# EFM4 Protein-lysine N-methyltransferase EFM4 in Saccharomyces cerevisiae [P40516]

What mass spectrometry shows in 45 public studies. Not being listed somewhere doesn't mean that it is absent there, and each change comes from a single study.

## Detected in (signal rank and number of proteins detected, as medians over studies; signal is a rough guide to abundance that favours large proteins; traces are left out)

cultured cells	#1800 of 3700 (42 studies, middle half 1300 to 2100)

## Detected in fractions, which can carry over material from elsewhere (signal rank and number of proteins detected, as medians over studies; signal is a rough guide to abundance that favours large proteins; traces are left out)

cultured cells, nucleus	#930 of 3300 (1 study)

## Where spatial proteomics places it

cytosol	yeast cells

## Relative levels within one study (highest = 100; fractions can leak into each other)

fractions of cultured cells: cytosol 100, 3,000 g pellet 20, 24,000 g pellet 17, 12,000 g pellet 17, down to 1,000 g pellet 12

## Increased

2 h recovery vs YPE growth, wild type, in Saccharomyces cerevisiae cells: 1.6-fold (n=3)
desiccated and rehydrated soluble fraction vs total lysate, in clarified lysate of Saccharomyces cerevisiae BY4742 cells from log-phase culture: 1.6-fold (n=3)
oleate vs glucose as carbon source, in whole cells of Saccharomyces cerevisiae strain BY4741: 1.9-fold (n=4)

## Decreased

tunicamycin (4 h) vs untreated, in wild-type Saccharomyces cerevisiae cells grown in SCD medium: 3.4-fold (n=4)
tunicamycin (4 h) vs untreated, in rpn4 deletion cells, in wild-type Saccharomyces cerevisiae cells grown in SCD medium: 2.4-fold (n=4)
37 °C for 30 min then recovery at 25 °C vs 25 °C, in soluble fraction of Saccharomyces cerevisiae cultures: 1.8-fold (n=3)
46 °C for 10 min vs 25 °C, in soluble fraction of Saccharomyces cerevisiae cultures: 36-fold (n=3)
46 °C for 30 min vs 25 °C, in soluble fraction of Saccharomyces cerevisiae cultures: 27-fold (n=3)
42 °C for 60 min vs 25 °C, wild type, in Saccharomyces cerevisiae cells: 2.3-fold (n=3)
42 °C for 60 min vs 25 °C, Hsf1-depleted Msn2/4-deleted cells, in Saccharomyces cerevisiae cells: 5.3-fold (n=3)
Hsf1 depletion with Msn2/Msn4 deletion vs wild type, at 42 °C for 60 min, in Saccharomyces cerevisiae cells: 2.1-fold (n=3)

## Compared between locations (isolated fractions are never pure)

Elo3-isolated ER membranes vs whole cell lysate, in Saccharomyces cerevisiae cells expressing Elo3 bait grown in SCD complete medium: 1.8-fold lower (n=3)
Rtn1-isolated ER membranes vs whole cell lysate, in Saccharomyces cerevisiae cells expressing Rtn1 bait grown in SCD complete medium: 2.1-fold lower (n=3)